H1-6 (Histone H1t), Mus musculus [Q07133]

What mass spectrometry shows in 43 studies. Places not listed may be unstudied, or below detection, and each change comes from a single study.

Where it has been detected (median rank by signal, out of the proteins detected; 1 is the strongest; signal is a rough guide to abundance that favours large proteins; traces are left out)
round spermatids; no. 55 of 6100 (2 studies, 49 to 61)
spermatocytes; no. 640 of 7000 (1 study)
testis; no. 670 of 5500 (8 studies, middle half 210 to 2100)
colon (Mus musculus with Citrobacter rodentium); no. 810 of 4700 (1 study)
sperm; no. 620 of 2700 (1 study)
tendon; no. 760 of 2300 (1 study)
spermatogonia; no. 1600 of 4600 (1 study)
pluripotent stem cells; no. 2100 of 7000 (1 study)
embryonic stem cells; no. 2200 of 5600 (9 studies, middle half 1700 to 3000)
CGR8 cells; no. 2400 of 6000 (1 study)
BMA3.1A7 cells; no. 2400 of 5500 (1 study)
cortical GFP-negative cells; no. 2100 of 3900 (2 studies, 1200 to 2900)
gastruloids; no. 3000 of 5000 (1 study)
B16 cells; no. 3300 of 5600 (1 study)
microglia; no. 3800 of 7000 (1 study)
B cells; no. 3300 of 5000 (2 studies, 2400 to 4200)
CD8+ T cells; no. 4300 of 6900 (3 studies, 2200 to 5100)
T cells; no. 4100 of 6100 (1 study)
spinal cord macrophages; no. 5800 of 8400 (1 study)

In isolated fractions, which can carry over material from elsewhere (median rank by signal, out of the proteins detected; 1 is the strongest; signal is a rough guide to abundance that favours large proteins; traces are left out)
pachytene/diplotene/diakinesis spermatocytes, chromatin; no. 46 of 2000 (1 study)
pluripotent stem cells, chromatin; no. 360 of 5600 (1 study)
embryonic stem cells, chromatin; no. 460 of 2900 (3 studies, 340 to 2400)
embryonic stem cells, nucleus; no. 1600 of 6700 (1 study)

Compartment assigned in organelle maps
nuclear chromatin; E14TG2a cells
chromatin; E14TG2a cells

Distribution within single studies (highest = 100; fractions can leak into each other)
blastocyst 100, 8-cell embryo 5
fractions of neural stem cells: nucleus 100, whole 5

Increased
mouse embryonic stem cells (E14TG2a) differentiated towards epiblast-like cells; 48 h of epiblast-like cell induction vs untreated: 4x (n=4)
mouse embryonic stem cells (E14TG2a) differentiated towards epiblast-like cells; 72 h of epiblast-like cell induction vs untreated: 5.4x (n=4)
epiblast-like cells differentiated for 48 h from mouse J1 embryonic stem cells vs naive mouse J1 embryonic stem cells cultured in 2i/LIF; epiblast-like cells (48 h differentiation) vs naive embryonic stem cells, both wild type: 2.9x (n=3)
mouse embryonic stem cell-derived gastruloids; 48 h vs 0 h: 2.1x (n=3)
sorted male germ cells from mouse testis; zygotene vs leptotene spermatocytes: 1.9x (n=3)

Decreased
splenic follicular B cells from mice, sorted and activated in culture with anti-IgM and IL-4 for 24 h; Myc knockout vs control: 2.5x (n=3)
primary B cells from mouse lymph nodes, activated in culture; LPS + IL-4 stimulation vs naive: 3.1x (n=3)
CD19+ B cells sorted from lymph nodes of adult C57BL/6 mice; LPS and IL-4 (24 h) vs naive: 3.4x (n=3)
B cells purified from lymph nodes of adult C57BL/6 mice; anti-CD40 + IL-4 (40 h) vs naive: 3.2x (n=3)
B cells purified from lymph nodes of adult C57BL/6 mice; anti-IgM (40 h) vs naive: 3.2x (n=3)
B cells purified from lymph nodes of adult C57BL/6 mice; anti-IgM + anti-CD40 (40 h) vs naive: 5.2x (n=3)
B cells purified from lymph nodes of adult C57BL/6 mice; anti-IgM + IL-4 (40 h) vs naive: 3.7x (n=3)
46C mouse embryonic stem cells; 2i + LIF medium vs serum + LIF medium: 2.5x (n=2)
mouse embryonic stem cell-derived gastruloids; 120 h vs 0 h: 3x (n=3)
sorted male germ cells from mouse testis; round spermatids vs late diplotene spermatocytes: 1.8x (n=3)

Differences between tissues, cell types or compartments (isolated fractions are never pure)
Mus musculus; GFP-positive interneurons vs GFP-negative cells, both from sham mice: 3.9x lower (n=6)